Adaptor related protein complex 1 associated regulatory protein (AP1AR), Sus scrofa

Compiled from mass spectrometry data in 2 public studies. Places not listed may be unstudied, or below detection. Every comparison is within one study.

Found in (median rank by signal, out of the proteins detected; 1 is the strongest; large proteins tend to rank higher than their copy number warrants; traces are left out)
breast  #1300 of 2200 (1 study)
cecum  #1800 of 3500 (1 study)
proximal colon  #2200 of 3500 (1 study)